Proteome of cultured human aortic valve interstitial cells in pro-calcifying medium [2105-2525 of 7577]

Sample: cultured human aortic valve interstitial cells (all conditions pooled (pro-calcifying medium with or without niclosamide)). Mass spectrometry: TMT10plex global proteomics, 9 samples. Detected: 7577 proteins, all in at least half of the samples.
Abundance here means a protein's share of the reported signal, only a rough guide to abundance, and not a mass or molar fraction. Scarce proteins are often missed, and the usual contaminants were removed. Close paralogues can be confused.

2105. Isobutyryl-CoA dehydrogenase, mitochondrial (ACAD8): 62 ppm
2106. Programmed cell death protein 10 (PDCD10): 61 ppm
2107. Tyrosine-protein phosphatase non-receptor type substrate 1 (SIRPA): 61 ppm
2108. Major prion protein (PRNP): 61 ppm
2109. E3 ubiquitin-protein ligase HECTD1 (HECTD1): 61 ppm
2110. Dolichol-phosphate mannosyltransferase subunit 1 (DPM1): 61 ppm
2111. Heat shock 70 kDa protein 4L (HSPA4L): 61 ppm
2112. Adenosine 3'-phospho 5'-phosphosulfate transporter 1 (SLC35B2): 61 ppm
2113. Double-strand break repair protein MRE11 (MRE11): 61 ppm
2114. NADH dehydrogenase [ubiquinone] 1 alpha subcomplex subunit 13 (NDUFA13): 61 ppm
2115. N-acetylgalactosamine-6-sulfatase (GALNS): 61 ppm
2116. Synaptobrevin homolog YKT6 (YKT6): 61 ppm
2117. Disintegrin and metalloproteinase domain-containing protein 17 (ADAM17): 61 ppm
2118. Urea transporter 1 (SLC14A1): 61 ppm
2119. High mobility group protein HMG-I/HMG-Y (HMGA1): 61 ppm
2120. Transcription elongation factor SPT5 (SUPT5H): 61 ppm
2121. Acyl-coenzyme A thioesterase MBLAC2 (MBLAC2): 61 ppm
2122. Large ribosomal subunit protein uL13m (MRPL13): 61 ppm
2123. Intracellular hyaluronan-binding protein 4 (HABP4): 61 ppm
2124. Serine/threonine-protein kinase MRCK alpha (CDC42BPA): 61 ppm
2125. N-acylneuraminate cytidylyltransferase (CMAS): 61 ppm
2126. BAG family molecular chaperone regulator 2 (BAG2): 60 ppm
2127. Alpha-galactosidase A (GLA): 60 ppm
2128. Myosin regulatory light polypeptide 9 (MYL9): 60 ppm
2129. Interleukin-6 receptor subunit beta (IL6ST): 60 ppm
2130. DNA-directed RNA polymerase I subunit RPA1 (POLR1A): 60 ppm
2131. Centrosomal protein of 170 kDa protein B (CEP170B): 60 ppm
2132. Sulfite oxidase, mitochondrial (SUOX): 60 ppm
2133. Endoplasmic reticulum metallopeptidase 1 (ERMP1): 60 ppm
2134. Syntaxin-binding protein 1 (STXBP1): 60 ppm
2135. Malonyl-CoA decarboxylase, mitochondrial (MLYCD): 60 ppm
2136. Afadin (AFDN): 60 ppm
2137. Insulin-like growth factor-binding protein 2 (IGFBP2): 60 ppm
2138. Calcium load-activated calcium channel (TMCO1): 60 ppm
2139. Transforming growth factor-beta-induced protein ig-h3 (TGFBI): 60 ppm
2140. SWI/SNF-related matrix-associated actin-dependent regulator of chromatin subfamily A member 4 (SMARCA4): 60 ppm
2141. NADH dehydrogenase [ubiquinone] 1 alpha subcomplex subunit 6 (NDUFA6): 60 ppm
2142. Tubulin-specific chaperone D (TBCD): 59 ppm
2143. Trafficking protein particle complex subunit 8 (TRAPPC8): 59 ppm
2144. ADP-ribosylation factor GTPase-activating protein 3 (ARFGAP3): 59 ppm
2145. sn-1-specific diacylglycerol lipase ABHD11 (ABHD11): 59 ppm
2146. Golgi-specific brefeldin A-resistance guanine nucleotide exchange factor 1 (GBF1): 59 ppm
2147. Eukaryotic translation initiation factor 4H (EIF4H): 59 ppm
2148. Collagen alpha-2(IV) chain (COL4A2): 59 ppm
2149. YTH domain-containing family protein 2 (YTHDF2): 59 ppm
2150. Nucleoside diphosphate kinase A (NME1): 59 ppm
2151. Signal transducing adapter molecule 1 (STAM): 59 ppm
2152. Protein ITPRID2 (ITPRID2): 59 ppm
2153. Small ubiquitin-related modifier 3 (SUMO3): 59 ppm
2154. Protein PRRC2B (PRRC2B): 59 ppm
2155. Transducin beta-like protein 3 (TBL3): 59 ppm
2156. Tryptophan--tRNA ligase, mitochondrial (WARS2): 59 ppm
2157. NEDD8-conjugating enzyme Ubc12 (UBE2M): 59 ppm
2158. Growth hormone-inducible transmembrane protein (GHITM): 59 ppm
2159. Motile sperm domain-containing protein 2 (MOSPD2): 59 ppm
2160. SURP and G-patch domain-containing protein 2 (SUGP2): 59 ppm
2161. Syntaxin-3 (STX3): 59 ppm
2162. Oxysterol-binding protein-related protein 9 (OSBPL9): 59 ppm
2163. ARF GTPase-activating protein GIT2 (GIT2): 58 ppm
2164. Dynactin subunit 4 (DCTN4): 58 ppm
2165. Cleavage and polyadenylation specificity factor subunit 1 (CPSF1): 58 ppm
2166. Carbonyl reductase [NADPH] 3 (CBR3): 58 ppm
2167. KH domain-containing RNA-binding protein QKI (QKI): 58 ppm
2168. Translocon-associated protein subunit alpha (SSR1): 58 ppm
2169. Protein PRRC2A (PRRC2A): 58 ppm
2170. Hyaluronan and proteoglycan link protein 1 (HAPLN1): 58 ppm
2171. Eukaryotic translation initiation factor 3 subunit K (EIF3K): 58 ppm
2172. Sodium-coupled neutral amino acid transporter 7 (SLC38A7): 58 ppm
2173. Surfeit locus protein 1 (SURF1): 58 ppm
2174. Rho-related GTP-binding protein RhoC (RHOC): 58 ppm
2175. U3 small nucleolar RNA-associated protein 6 homolog (UTP6): 58 ppm
2176. Ataxin-2 (ATXN2): 58 ppm
2177. Hexokinase-2 (HK2): 58 ppm
2178. Ribosomal biogenesis protein LAS1L (LAS1L): 58 ppm
2179. Synaptogyrin-2 (SYNGR2): 58 ppm
2180. Dihydropteridine reductase (QDPR): 58 ppm
2181. ATP synthase F(1) complex subunit delta, mitochondrial (ATP5F1D): 58 ppm
2182. NFU1 iron-sulfur cluster scaffold homolog, mitochondrial (NFU1): 58 ppm
2183. Signal peptidase complex subunit 1 (SPCS1): 58 ppm
2184. Formin-binding protein 1 (FNBP1): 58 ppm
2185. Programmed cell death protein 5 (PDCD5): 58 ppm
2186. Aminoacyl tRNA synthase complex-interacting multifunctional protein 2 (AIMP2): 58 ppm
2187. Mitochondrial fission 1 protein (FIS1): 58 ppm
2188. Superkiller complex protein 2 (SKIC2): 58 ppm
2189. Cleavage and polyadenylation specificity factor subunit 6 (CPSF6): 58 ppm
2190. Peroxisomal membrane protein PEX14 (PEX14): 58 ppm
2191. Thymidine kinase 2, mitochondrial (TK2): 57 ppm
2192. BEN domain-containing protein 3 (BEND3): 57 ppm
2193. Acetyl-CoA acetyltransferase, cytosolic (ACAT2): 57 ppm
2194. COP9 signalosome complex subunit 7a (COPS7A): 57 ppm
2195. Thioredoxin reductase 2, mitochondrial (TXNRD2): 57 ppm
2196. Leucine-rich repeat-containing protein 17 (LRRC17): 57 ppm
2197. H/ACA ribonucleoprotein complex subunit 3 (NOP10): 57 ppm
2198. FACT complex subunit SSRP1 (SSRP1): 57 ppm
2199. Serine/threonine-protein phosphatase 2A activator (PTPA): 57 ppm
2200. Large ribosomal subunit protein uL1m (MRPL1): 57 ppm
2201. Pyridoxal-dependent decarboxylase domain-containing protein 1 (PDXDC1): 57 ppm
2202. Heat shock 70 kDa protein 12A (HSPA12A): 57 ppm
2203. Bifunctional epoxide hydrolase 2 (EPHX2): 57 ppm
2204. CD2-associated protein (CD2AP): 57 ppm
2205. GDP-Man:Man(3)GlcNAc(2)-PP-Dol alpha-1,2-mannosyltransferase (ALG11): 57 ppm
2206. Adenosine deaminase (ADA): 57 ppm
2207. Ras-related protein Rab-12 (RAB12): 57 ppm
2208. Nidogen-2 (NID2): 57 ppm
2209. Optic atrophy 3 protein (OPA3): 56 ppm
2210. Glycogen [starch] synthase, muscle (GYS1): 56 ppm
2211. FERM, ARHGEF and pleckstrin domain-containing protein 1 (FARP1): 56 ppm
2212. RNA-binding protein 39 (RBM39): 56 ppm
2213. Protein O-glucosyltransferase 2 (POGLUT2): 56 ppm
2214. Peptidyl-prolyl cis-trans isomerase-like 1 (PPIL1): 56 ppm
2215. Secernin-1 (SCRN1): 56 ppm
2216. Polyamine-transporting ATPase 13A3 (ATP13A3): 56 ppm
2217. AP-3 complex subunit sigma-1 (AP3S1): 56 ppm
2218. Putative divalent cation/proton antiporter TMEM165 (TMEM165): 56 ppm
2219. Protein disulfide isomerase CRELD2 (CRELD2): 56 ppm
2220. Shiftless antiviral inhibitor of ribosomal frameshifting protein (SHFL): 56 ppm
2221. Putative WAS protein family homolog 3 (WASH3P/WASH2P/WASHC1): 56 ppm
2222. Ras-related protein Rab-7L1 (RAB29): 56 ppm
2223. Nuclear factor 1 B-type (NFIB): 56 ppm
2224. Adrenodoxin, mitochondrial (FDX1): 56 ppm
2225. Small ribosomal subunit protein uS2m (MRPS2): 56 ppm
2226. Symplekin (SYMPK): 56 ppm
2227. Secreted frizzled-related protein 4 (SFRP4): 56 ppm
2228. Collagen triple helix repeat-containing protein 1 (CTHRC1): 55 ppm
2229. Zinc transporter ZIP11 (SLC39A11): 55 ppm
2230. Nucleoporin p58/p45 (NUP58): 55 ppm
2231. DnaJ homolog subfamily B member 14 (DNAJB14): 55 ppm
2232. Vacuolar protein sorting-associated protein 18 homolog (VPS18): 55 ppm
2233. Cleavage stimulation factor subunit 2 (CSTF2): 55 ppm
2234. Structural maintenance of chromosomes flexible hinge domain-containing protein 1 (SMCHD1): 55 ppm
2235. Peptidyl-prolyl cis-trans isomerase C (PPIC): 55 ppm
2236. Polypeptide N-acetylgalactosaminyltransferase 1 (GALNT1): 55 ppm
2237. Purine nucleoside phosphorylase (PNP): 55 ppm
2238. ADAMTS-like protein 4 (ADAMTSL4): 55 ppm
2239. Junctional cadherin 5-associated protein (JCAD): 55 ppm
2240. Stonin-1 (STON1): 55 ppm
2241. Band 4.1-like protein 1 (EPB41L1): 55 ppm
2242. F-box-like/WD repeat-containing protein TBL1XR1 (TBL1XR1): 55 ppm
2243. Ras-related protein Rab-21 (RAB21): 55 ppm
2244. Splicing factor 3B subunit 6 (SF3B6): 55 ppm
2245. Signal transducer and activator of transcription 6 (STAT6): 55 ppm
2246. Heparan sulfate 2-O-sulfotransferase 1 (HS2ST1): 55 ppm
2247. Acyl-coenzyme A diphosphatase NUDT19 (NUDT19): 55 ppm
2248. Gamma-aminobutyric acid receptor-associated protein-like 2 (GABARAPL2): 55 ppm
2249. DEP domain-containing mTOR-interacting protein (DEPTOR): 55 ppm
2250. Myeloid-associated differentiation marker (MYADM): 55 ppm
2251. cAMP-dependent protein kinase catalytic subunit beta (PRKACB): 54 ppm
2252. Dehydrogenase/reductase SDR family member 7B (DHRS7B): 54 ppm
2253. Nucleolar complex protein 2 homolog (NOC2L): 54 ppm
2254. Vitamin K-dependent gamma-carboxylase (GGCX): 54 ppm
2255. Chromobox protein homolog 3 (CBX3): 54 ppm
2256. Serpin B8 (SERPINB8): 54 ppm
2257. Disabled homolog 2-interacting protein (DAB2IP): 54 ppm
2258. Scaffold attachment factor B2 (SAFB2): 54 ppm
2259. Kinesin-like protein KIF3B (KIF3B): 54 ppm
2260. Nucleoporin SEH1 (SEH1L): 54 ppm
2261. Mannosyl-oligosaccharide 1,2-alpha-mannosidase IB (MAN1A2): 54 ppm
2262. Membrane-associated guanylate kinase, WW and PDZ domain-containing protein 1 (MAGI1): 54 ppm
2263. Ubiquitin-conjugating enzyme E2 variant 2 (UBE2V2): 54 ppm
2264. RNA-binding protein 4 (RBM4): 54 ppm
2265. Secretory carrier-associated membrane protein 2 (SCAMP2): 54 ppm
2266. Exonuclease 3'-5' domain-containing protein 2 (EXD2): 54 ppm
2267. Protoporphyrinogen oxidase (PPOX): 54 ppm
2268. [F-actin]-monooxygenase MICAL1 (MICAL1): 54 ppm
2269. Attractin (ATRN): 54 ppm
2270. Pleckstrin homology-like domain family B member 2 (PHLDB2): 54 ppm
2271. Bcl-2-like protein 13 (BCL2L13): 54 ppm
2272. Protein CREG1 (CREG1): 54 ppm
2273. Mth938 domain-containing protein (AAMDC): 54 ppm
2274. Cyclic AMP-responsive element-binding protein 1 (CREB1): 54 ppm
2275. Secretory carrier-associated membrane protein 3 (SCAMP3): 54 ppm
2276. 1-phosphatidylinositol 4,5-bisphosphate phosphodiesterase beta-3 (PLCB3): 54 ppm
2277. Spermidine synthase (SRM): 53 ppm
2278. NSFL1 cofactor p47 (NSFL1C): 53 ppm
2279. Phosphatidate phosphatase LPIN1 (LPIN1): 53 ppm
2280. Inactive rhomboid protein 1 (RHBDF1): 53 ppm
2281. Testis-expressed protein 10 (TEX10): 53 ppm
2282. Protein YIPF5 (YIPF5): 53 ppm
2283. Peroxisomal membrane protein 11B (PEX11B): 53 ppm
2284. Lysophospholipid acyltransferase 5 (LPCAT3): 53 ppm
2285. Glutathione S-transferase Mu 1 (GSTM1): 53 ppm
2286. NADH dehydrogenase [ubiquinone] 1 alpha subcomplex assembly factor 2 (NDUFAF2): 53 ppm
2287. Sterol O-acyltransferase 1 (SOAT1): 53 ppm
2288. Pleckstrin homology domain-containing family D member 1 (PLEKHD1): 53 ppm
2289. Tripartite motif-containing protein 16 (TRIM16): 53 ppm
2290. Serine/threonine-protein kinase WNK1 (WNK1): 53 ppm
2291. Tenascin (TNC): 53 ppm
2292. Calcium-independent phospholipase A2-gamma (PNPLA8): 53 ppm
2293. Mannosyl-oligosaccharide 1,2-alpha-mannosidase IA (MAN1A1): 53 ppm
2294. Protein arginine methyltransferase NDUFAF7, mitochondrial (NDUFAF7): 53 ppm
2295. Tumor protein p63-regulated gene 1-like protein (TPRG1L): 53 ppm
2296. NGFI-A-binding protein 2 (NAB2): 53 ppm
2297. Alpha-(1,6)-fucosyltransferase (FUT8): 53 ppm
2298. Interferon-induced transmembrane protein 3 (IFITM3/IFITM1/IFITM2): 52 ppm
2299. Vacuolar protein sorting-associated protein 33A (VPS33A): 52 ppm
2300. Protein KRI1 homolog (KRI1): 52 ppm
2301. Ubiquitin carboxyl-terminal hydrolase 10 (USP10): 52 ppm
2302. Serine/threonine-protein phosphatase 1 regulatory subunit 10 (PPP1R10): 52 ppm
2303. RCC1-like G exchanging factor-like protein (RCC1L): 52 ppm
2304. Ubiquitin-like modifier-activating enzyme 7 (UBA7): 52 ppm
2305. Charged multivesicular body protein 6 (CHMP6): 52 ppm
2306. Mitochondrial transcription rescue factor 1 (MTRES1): 52 ppm
2307. Large ribosomal subunit protein uL2m (MRPL2): 52 ppm
2308. Ubiquitin-associated protein 2-like (UBAP2L): 52 ppm
2309. Formin-like protein 2 (FMNL2): 52 ppm
2310. Hydroxyacylglutathione hydrolase, mitochondrial (HAGH): 52 ppm
2311. Nascent polypeptide-associated complex subunit alpha, muscle-specific form (NACA): 52 ppm
2312. Stathmin (STMN1): 52 ppm
2313. Enhancer of rudimentary homolog (ERH): 52 ppm
2314. Cytochrome b5 type B (CYB5B): 52 ppm
2315. Dystrobrevin alpha (DTNA): 52 ppm
2316. Proliferating cell nuclear antigen (PCNA): 52 ppm
2317. Transmembrane protein 245 (TMEM245): 52 ppm
2318. DnaJ homolog subfamily A member 3, mitochondrial (DNAJA3): 52 ppm
2319. Hepatoma-derived growth factor-related protein 2 (HDGFL2): 52 ppm
2320. Cofilin-2 (CFL2): 52 ppm
2321. Forkhead box protein K1 (FOXK1): 52 ppm
2322. Eukaryotic initiation factor 4A-II (EIF4A2): 52 ppm
2323. Diacylglycerol kinase alpha (DGKA): 52 ppm
2324. Echinoderm microtubule-associated protein-like 1 (EML1): 52 ppm
2325. Pterin-4-alpha-carbinolamine dehydratase (PCBD1): 52 ppm
2326. EH domain-binding protein 1-like protein 1 (EHBP1L1): 51 ppm
2327. Heat shock-related 70 kDa protein 2 (HSPA2): 51 ppm
2328. General transcription and DNA repair factor IIH helicase subunit XPD (ERCC2): 51 ppm
2329. Small ubiquitin-related modifier 2 (SUMO2): 51 ppm
2330. Splicing regulator ARVCF (ARVCF): 51 ppm
2331. 1-phosphatidylinositol 3-phosphate 5-kinase (PIKFYVE): 51 ppm
2332. UDP-N-acetylglucosamine transporter (SLC35A3): 51 ppm
2333. Ras-related protein Rap-1A (RAP1A): 51 ppm
2334. CUGBP Elav-like family member 1 (CELF1): 51 ppm
2335. Nuclear factor NF-kappa-B p100 subunit (NFKB2): 51 ppm
2336. Transmembrane emp24 domain-containing protein 1 (TMED1): 51 ppm
2337. Small ribosomal subunit protein uS10 (RPS20): 51 ppm
2338. Glutaryl-CoA dehydrogenase, mitochondrial (GCDH): 51 ppm
2339. Large ribosomal subunit protein eL22 (RPL22): 51 ppm
2340. PC4 and SFRS1-interacting protein (PSIP1): 51 ppm
2341. Large ribosomal subunit protein uL23m (MRPL23): 51 ppm
2342. Beta-centractin (ACTR1B): 51 ppm
2343. Golgin subfamily A member 7 (GOLGA7): 51 ppm
2344. Syntaxin-18 (STX18): 51 ppm
2345. Tensin-3 (TNS3): 51 ppm
2346. Guanylate kinase (GUK1): 51 ppm
2347. Large ribosomal subunit protein uL16m (MRPL16): 51 ppm
2348. Protein polybromo-1 (PBRM1): 51 ppm
2349. Zinc finger protein 808 (ZNF808/ZNF578/ZNF611): 51 ppm
2350. Nuclear receptor coactivator 4 (NCOA4): 50 ppm
2351. Sepiapterin reductase (SPR): 50 ppm
2352. E3 ubiquitin-protein ligase RBBP6 (RBBP6): 50 ppm
2353. CCAAT/enhancer-binding protein zeta (CEBPZ): 50 ppm
2354. Pirin (PIR): 50 ppm
2355. Density-regulated protein (DENR): 50 ppm
2356. ER degradation-enhancing alpha-mannosidase-like protein 3 (EDEM3): 50 ppm
2357. Transmembrane protein 192 (TMEM192): 50 ppm
2358. Calpain-5 (CAPN5): 50 ppm
2359. Small ribosomal subunit protein eS21 (RPS21): 50 ppm
2360. Oligosaccharyltransferase complex subunit OSTC (OSTC): 50 ppm
2361. NADH dehydrogenase [ubiquinone] iron-sulfur protein 8, mitochondrial (NDUFS8): 50 ppm
2362. Contactin-associated protein 1 (CNTNAP1): 50 ppm
2363. Microtubule-associated protein RP/EB family member 3 (MAPRE3): 50 ppm
2364. NADH dehydrogenase [ubiquinone] 1 alpha subcomplex assembly factor 4 (NDUFAF4): 50 ppm
2365. E3 ubiquitin-protein ligase UBR5 (UBR5): 50 ppm
2366. Mitofusin-1 (MFN1): 50 ppm
2367. High mobility group protein B2 (HMGB2): 50 ppm
2368. ADP-sugar pyrophosphatase (NUDT5): 50 ppm
2369. Protein kinase C and casein kinase substrate in neurons protein 3 (PACSIN3): 50 ppm
2370. Microtubule-associated protein 2 (MAP2): 50 ppm
2371. ATP-binding cassette sub-family B member 6 (ABCB6): 50 ppm
2372. Tripartite motif-containing protein 26 (TRIM26): 50 ppm
2373. 26S proteasome non-ATPase regulatory subunit 9 (PSMD9): 50 ppm
2374. Insulin-degrading enzyme (IDE): 50 ppm
2375. Rho GTPase-activating protein 21 (ARHGAP21): 50 ppm
2376. Guanine nucleotide-binding protein subunit alpha-14 (GNA14): 50 ppm
2377. Large ribosomal subunit protein mL64 (GADD45GIP1): 49 ppm
2378. Cyclin-G-associated kinase (GAK): 49 ppm
2379. Protein-S-isoprenylcysteine O-methyltransferase (ICMT): 49 ppm
2380. Antigen peptide transporter 1 (TAP1): 49 ppm
2381. ELMO domain-containing protein 2 (ELMOD2): 49 ppm
2382. Serine/threonine-protein kinase Nek9 (NEK9): 49 ppm
2383. G-rich sequence factor 1 (GRSF1): 49 ppm
2384. Actin filament-associated protein 1 (AFAP1): 49 ppm
2385. Phospholipid-transporting ATPase ABCA1 (ABCA1): 49 ppm
2386. La-related protein 4B (LARP4B): 49 ppm
2387. Inositol polyphosphate 5-phosphatase OCRL (OCRL): 49 ppm
2388. Probable arginine--tRNA ligase, mitochondrial (RARS2): 49 ppm
2389. Neurabin-2 (PPP1R9B): 49 ppm
2390. Rho guanine nucleotide exchange factor 7 (ARHGEF7): 49 ppm
2391. Serine/threonine-protein kinase Nek7 (NEK7): 49 ppm
2392. Spectrin beta chain, non-erythrocytic 2 (SPTBN2): 49 ppm
2393. Voltage-gated monoatomic cation channel TMEM109 (TMEM109): 49 ppm
2394. Prefoldin subunit 6 (PFDN6): 49 ppm
2395. Transmembrane protein 106B (TMEM106B): 49 ppm
2396. Endophilin-B1 (SH3GLB1): 49 ppm
2397. Activator of 90 kDa heat shock protein ATPase homolog 1 (AHSA1): 49 ppm
2398. Ferrochelatase, mitochondrial (FECH): 49 ppm
2399. Vacuolar protein sorting-associated protein 16 homolog (VPS16): 49 ppm
2400. Nicotinate-nucleotide pyrophosphorylase [carboxylating] (QPRT): 49 ppm
2401. DNA mismatch repair protein Msh2 (MSH2): 49 ppm
2402. E3 ubiquitin-protein ligase HECW2 (HECW2): 49 ppm
2403. Epsin-2 (EPN2): 49 ppm
2404. Copper chaperone for superoxide dismutase (CCS): 49 ppm
2405. Protein GOLM2 (GOLM2): 48 ppm
2406. Stromal interaction molecule 1 (STIM1): 48 ppm
2407. Coiled-coil and C2 domain-containing protein 1B (CC2D1B): 48 ppm
2408. Ubiquitin-conjugating enzyme E2 L3 (UBE2L3/UBE2L5): 48 ppm
2409. ATP-binding cassette sub-family C member 10 (ABCC10): 48 ppm
2410. Neuron navigator 1 (NAV1): 48 ppm
2411. Tubulin--tyrosine ligase-like protein 12 (TTLL12): 48 ppm
2412. Charged multivesicular body protein 1a (CHMP1A): 48 ppm
2413. Sorting nexin-5 (SNX5): 48 ppm
2414. Decorin (DCN): 48 ppm
2415. LIM and cysteine-rich domains protein 1 (LMCD1): 48 ppm
2416. Glutamate-rich WD repeat-containing protein 1 (GRWD1): 48 ppm
2417. Translation initiation factor eIF2B subunit epsilon (EIF2B5): 48 ppm
2418. Paxillin (PXN): 48 ppm
2419. Nardilysin (NRDC): 48 ppm
2420. Short/branched chain specific acyl-CoA dehydrogenase, mitochondrial (ACADSB): 48 ppm
2421. MICOS complex subunit MIC13 (MICOS13): 48 ppm
2422. Small ribosomal subunit protein bS16m (MRPS16): 48 ppm
2423. Uridine 5'-monophosphate synthase (UMPS): 48 ppm
2424. Formylglycine-generating enzyme (SUMF1): 48 ppm
2425. Protein diaphanous homolog 2 (DIAPH2): 48 ppm
2426. Acetyl-coenzyme A synthetase, cytoplasmic (ACSS2): 48 ppm
2427. SWI/SNF complex subunit SMARCC1 (SMARCC1): 48 ppm
2428. Leucine-rich repeat flightless-interacting protein 2 (LRRFIP2): 48 ppm
2429. Acetyl-coenzyme A transporter 1 (SLC33A1): 48 ppm
2430. Multiple epidermal growth factor-like domains protein 6 (MEGF6): 48 ppm
2431. Dipeptidyl peptidase 2 (DPP7): 48 ppm
2432. Protein transport protein Sec61 subunit beta (SEC61B): 48 ppm
2433. ATPase family gene 2 protein homolog A (AFG2A): 48 ppm
2434. Beta-glucuronidase (GUSB): 48 ppm
2435. Prenylated Rab acceptor protein 1 (RABAC1): 48 ppm
2436. Heme-binding protein 2 (HEBP2): 48 ppm
2437. Prothymosin alpha (PTMA): 48 ppm
2438. Protein LSM14 homolog A (LSM14A): 47 ppm
2439. ER membrane protein complex subunit 3 (EMC3): 47 ppm
2440. HLA class I histocompatibility antigen, B alpha chain (HLA-B): 47 ppm
2441. Abl interactor 1 (ABI1): 47 ppm
2442. Complement C1r subcomponent (C1R): 47 ppm
2443. Merlin (NF2): 47 ppm
2444. Programmed cell death protein 4 (PDCD4): 47 ppm
2445. Transmembrane and coiled-coil domain-containing protein 3 (TMCO3): 47 ppm
2446. 17S U2 SnRNP complex component HTATSF1 (HTATSF1): 47 ppm
2447. Acyl-CoA dehydrogenase family member 10 (ACAD10): 47 ppm
2448. Splicing factor 3A subunit 2 (SF3A2): 47 ppm
2449. Matrilin-2 (MATN2): 47 ppm
2450. Adenosine 5'-monophosphoramidase HINT2 (HINT2): 47 ppm
2451. Vitamin K epoxide reductase complex subunit 1-like protein 1 (VKORC1L1): 47 ppm
2452. N-alpha-acetyltransferase 10 (NAA10/NAA11): 47 ppm
2453. Tyrosine-protein kinase Yes (YES1): 47 ppm
2454. Keratin, type I cytoskeletal 19 (KRT19): 47 ppm
2455. Importin subunit alpha-5 (KPNA1): 47 ppm
2456. Sialidase-1 (NEU1): 47 ppm
2457. Ribosomal RNA processing protein 1 homolog B (RRP1B): 47 ppm
2458. Protein odr-4 homolog (ODR4): 47 ppm
2459. Suppressor of SWI4 1 homolog (PPAN): 47 ppm
2460. Plasma alpha-L-fucosidase (FUCA2): 47 ppm
2461. COP9 signalosome complex subunit 5 (COPS5): 47 ppm
2462. Ubiquinone biosynthesis protein COQ9, mitochondrial (COQ9): 47 ppm
2463. Protein O-GlcNAcase (OGA): 46 ppm
2464. Large ribosomal subunit protein mL43 (MRPL43): 46 ppm
2465. Uncharacterized protein KIAA1671 (KIAA1671): 46 ppm
2466. U3 small nucleolar RNA-associated protein 15 homolog (UTP15): 46 ppm
2467. UDP-N-acetylhexosamine pyrophosphorylase (UAP1): 46 ppm
2468. Mitochondrial ribosome-associated GTPase 1 (MTG1): 46 ppm
2469. Vacuolar protein sorting-associated protein 28 homolog (VPS28): 46 ppm
2470. Disco-interacting protein 2 homolog B (DIP2B): 46 ppm
2471. Proteasomal ubiquitin receptor ADRM1 (ADRM1): 46 ppm
2472. Peroxisomal acyl-coenzyme A oxidase 3 (ACOX3): 46 ppm
2473. ER membrane protein complex subunit 2 (EMC2): 46 ppm
2474. Cell surface hyaluronidase CEMIP2 (CEMIP2): 46 ppm
2475. Cancer-related nucleoside-triphosphatase (NTPCR): 46 ppm
2476. Nipped-B-like protein (NIPBL): 46 ppm
2477. SWI/SNF-related matrix-associated actin-dependent regulator of chromatin subfamily A member 2 (SMARCA2): 46 ppm
2478. Lipid droplet-regulating VLDL assembly factor AUP1 (AUP1): 46 ppm
2479. Protein YIF1A (YIF1A): 46 ppm
2480. Small glutamine-rich tetratricopeptide repeat-containing protein alpha (SGTA): 46 ppm
2481. Delta(14)-sterol reductase TM7SF2 (TM7SF2): 46 ppm
2482. Serine/threonine-protein kinase 24 (STK24): 45 ppm
2483. SUMO-activating enzyme subunit 2 (UBA2): 45 ppm
2484. Pericentrin (PCNT): 45 ppm
2485. U6 snRNA-associated Sm-like protein LSm4 (LSM4): 45 ppm
2486. WD repeat-containing protein 46 (WDR46): 45 ppm
2487. Protein SDA1 homolog (SDAD1): 45 ppm
2488. Cold-inducible RNA-binding protein (CIRBP): 45 ppm
2489. Transmembrane protein 181 (TMEM181): 45 ppm
2490. Dehydrogenase/reductase SDR family member 1 (DHRS1): 45 ppm
2491. Glia maturation factor beta (GMFB): 45 ppm
2492. Coatomer subunit zeta-1 (COPZ1): 45 ppm
2493. Elongin-A (ELOA): 45 ppm
2494. ATP synthase F(0) complex subunit f, mitochondrial (ATP5MF): 45 ppm
2495. Death-inducer obliterator 1 (DIDO1): 45 ppm
2496. Oxysterol-binding protein-related protein 1 (OSBPL1A): 45 ppm
2497. Calcium homeostasis endoplasmic reticulum protein (CHERP): 45 ppm
2498. Mitochondrial import inner membrane translocase subunit Tim13 (TIMM13): 45 ppm
2499. Coiled-coil domain-containing protein 86 (CCDC86): 45 ppm
2500. Acyl-coenzyme A thioesterase 8 (ACOT8): 45 ppm
2501. Eukaryotic translation initiation factor 2A (EIF2A): 45 ppm
2502. GPI-anchor transamidase component PIGS (PIGS): 45 ppm
2503. Phosphomannomutase 2 (PMM2): 45 ppm
2504. Phenylalanine--tRNA ligase, mitochondrial (FARS2): 45 ppm
2505. CYFIP-related Rac1 interactor B (CYRIB): 45 ppm
2506. Signal transducer and activator of transcription 2 (STAT2): 45 ppm
2507. Glutamyl-tRNA(Gln) amidotransferase subunit B, mitochondrial (GATB): 45 ppm
2508. RNA 3'-terminal phosphate cyclase (RTCA): 45 ppm
2509. Thymosin beta-4 (TMSB4X): 45 ppm
2510. Mitochondrial calcium uniporter regulator 1 (MCUR1): 45 ppm
2511. Di-N-acetylchitobiase (CTBS): 45 ppm
2512. Proteasome subunit beta type-2 (PSMB2): 45 ppm
2513. Intersectin-2 (ITSN2): 45 ppm
2514. Cytochrome b-c1 complex subunit 6, mitochondrial (UQCRH/UQCRHL): 45 ppm
2515. RNA polymerase II-associated protein 3 (RPAP3): 45 ppm
2516. CD81 antigen (CD81): 45 ppm
2517. DnaJ homolog subfamily C member 7 (DNAJC7): 45 ppm
2518. Integrin alpha-7 (ITGA7): 45 ppm
2519. Thrombospondin-2 (THBS2): 44 ppm
2520. Vam6/Vps39-like protein (VPS39): 44 ppm
2521. Transcription factor BTF3 homolog 4 (BTF3L4): 44 ppm
2522. Lipoma-preferred partner (LPP): 44 ppm
2523. Uridine phosphorylase 1 (UPP1): 44 ppm
2524. Phospholipid scramblase 1 (PLSCR1): 44 ppm
2525. Serine/threonine-protein kinase 10 (STK10): 44 ppm